E9Phosphatidylinositol-4-phosphate 3-kinase catalytic subunit type 2 beta (Pik3c2b), Mus musculus

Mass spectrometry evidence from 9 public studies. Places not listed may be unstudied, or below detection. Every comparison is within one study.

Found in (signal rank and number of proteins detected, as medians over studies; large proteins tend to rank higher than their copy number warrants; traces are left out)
  peritoneal mast cells: no. 2600 of 4700 (1 study)
  spleen B cells: no. 3200 of 5900 (2 studies, 3100 to 3300)
  B cells: no. 3600 of 6800 (2 studies, 3200 to 4000)
  activated B cells: no. 4000 of 7800 (2 studies, 3200 to 4800)
  kidney glomerulus: no. 6100 of 8800 (1 study)
  brain: no. 6900 of 9900 (1 study)

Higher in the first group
  TLR9 ligand added vs none, in wild-type B cells stimulated with anti-IgM and anti-CD40, in splenic CD23+ B cells from mice, purified and stimulated in vitro: 1.7-fold (n=4)
  TLR9 ligand added vs none, in Rock1 knockout B cells stimulated with anti-IgM and anti-CD40, in splenic CD23+ B cells from mice, purified and stimulated in vitro: 1.8-fold (n=4)

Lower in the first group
  LPS + IL-4 stimulation vs naive, in primary B cells from mouse lymph nodes, activated in culture: 2.5-fold (n=3)
  activated vs naive, in primary B cells from mouse lymph nodes: 13-fold (n=3)
  LPS and IL-4 (24 h) vs naive, in CD19+ B cells sorted from lymph nodes of adult C57BL/6 mice: 1.5-fold (n=3)
  anti-CD40 (40 h) vs naive, in B cells purified from lymph nodes of adult C57BL/6 mice: 2.2-fold (n=3)
  anti-CD40 + IL-4 (40 h) vs naive, in B cells purified from lymph nodes of adult C57BL/6 mice: 2.6-fold (n=3)
  anti-IgM (40 h) vs naive, in B cells purified from lymph nodes of adult C57BL/6 mice: 7.2-fold (n=3)
  anti-IgM + anti-CD40 (40 h) vs naive, in B cells purified from lymph nodes of adult C57BL/6 mice: 7.3-fold (n=3); this study has 2 more such comparisons
  postnatal day 15 vs day 10, in oocytes isolated from mouse ovaries: quantified only in P10 (n=6)

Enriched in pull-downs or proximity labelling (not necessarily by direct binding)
  BIN1 isoform 1-TurboID vs cytosolic TurboID proximity labeling, in streptavidin pull-downs of TurboID-biotinylated proteins from hippocampus-cortex of adult C57BL/6J mice expressing TurboID in neurons after 5 days of biotin in drinking water: 3.2-fold (n=9)